Peroxynitrite isomerase THAP4 (Thap4) in Mus musculus [Q6P3Z3]

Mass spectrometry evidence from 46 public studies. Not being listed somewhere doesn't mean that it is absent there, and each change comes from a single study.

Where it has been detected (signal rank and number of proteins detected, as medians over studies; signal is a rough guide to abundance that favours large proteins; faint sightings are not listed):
CGR8 cells — no. 1400 of 6000 (1 study)
jejunum — no. 2500 of 7600 (2 studies, 1400 to 3500)
quadriceps muscle — no. 1600 of 3100 (1 study)
large intestine — no. 2600 of 7300 (1 study)
proximal colon — no. 2400 of 5900 (1 study)
intestine — no. 2700 of 7600 (3 studies, 2000 to 3000)
intestinal epithelial cells — no. 2900 of 7300 (1 study)
kidney — no. 2600 of 5800 (17 studies, middle half 2200 to 2900)
colon — no. 3600 of 9400 (2 studies, 1800 to 5400)
distal colon — no. 3000 of 6000 (1 study)
skeletal muscle — no. 2600 of 4200 (2 studies, 2400 to 2800)
kidney tubules — no. 3200 of 6100 (2 studies, 3100 to 3400)
heart — no. 2900 of 4900 (5 studies, 2200 to 4000)
left ventricle — no. 3100 of 5100 (2 studies, 3000 to 3100)
liver — no. 4200 of 8100 (2 studies, 2800 to 5700)
small intestine — no. 3800 of 6000 (2 studies, 3200 to 4300)
E0771 cells — no. 4000 of 6000 (1 study)
stomach — no. 4800 of 7700 (1 study)
brain — no. 5200 of 8300 (2 studies, 4000 to 6400)
retina — no. 5100 of 7700 (1 study)
forebrain — no. 5200 of 7600 (1 study)

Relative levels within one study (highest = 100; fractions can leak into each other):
kidney 100, liver 82, brain 39
kidney 100, liver 33, brain 26
kidney 100, large intestine 83, small intestine 58, skeletal muscle 40, down to heart 23

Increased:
B cells purified from lymph nodes of adult C57BL/6 mice; anti-IgM + IL-4 (40 h) vs naive: 4.5-fold (n=3)
primary CD4+ T cells from mice transduced with a Foxk1 vector vs primary CD4+ T cells from mice transduced with an empty vector; FOXK1 overexpression vs empty vector, non-stimulated: 1.6-fold (n=4)
primary CD4+ T cells from mice transduced with a Foxk1 vector vs primary CD4+ T cells from mice transduced with an empty vector; FOXK1 overexpression vs empty vector, both activated with CD3/CD28 for 48 h: 1.7-fold (n=4)
kidney of C57BL/6J mice; 4 weeks vs 1 week of age: 3.7-fold (n=10)
RAW264.7-Dox-Cas9 mouse macrophage cells with Cas9 induced by doxycycline; Psmb7 knockout vs ROSA control knockout, both stimulated with LPS: 1.6-fold (n=3)

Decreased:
primary B cells from mouse lymph nodes; MYCi361 vs untreated, both activated: 1.8-fold (n=3)
B cells purified from lymph nodes of adult C57BL/6 mice; anti-CD40 (40 h) vs naive: quantified only in naive (n=3)
membrane fraction of bone marrow cells from INR leukemic mice co-cultured with bone marrow endothelial cells; Compound 27 Elovl1 inhibitor (7 days) vs vehicle: 2.4-fold (n=3)
EpCAM+ colonic epithelial cells sorted from distal colon of C57BL/6 mice; wild-type C. rodentium-attached cells (6 dpi) vs uninfected: 2-fold (n=3)
EpCAM+ colonic epithelial cells sorted from distal colon of C57BL/6 mice; CRM12 C. rodentium-attached cells (6 dpi) vs uninfected: 1.7-fold (n=3)
intestinal epithelial cells isolated from the colon of mice; wild-type Citrobacter rodentium infection vs uninfected: 2.2-fold (n=2)
kidney of adult mice; unilateral ureteral obstruction vs sham operation: quantified only in Sham (n=5)
kidney of mice with hepatocyte-specific Uox deletion and control mice; liver-specific Uox knockout vs control: 1.6-fold (n=6)
cultured primary mouse mast cells; IgE, IL-4 and IL-33 vs untreated: quantified only in untreated (n=4)
proximal colon of mice; treated vs untreated: 1.5-fold (n=8)
right ventricle of mice; Pkp2 conditional knockout vs control: 1.7-fold (n=5)

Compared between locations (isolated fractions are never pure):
Mus musculus; kidney vs brain: 2.5-fold higher (n=2)
Mus musculus; kidney vs brain: 3.8-fold higher (n=2)
Mus musculus nuclear extract; kidney vs liver, ZT4: quantified only in Kidney ZT4 (n=3)
Mus musculus; liver vs brain: 2.1-fold higher (n=2)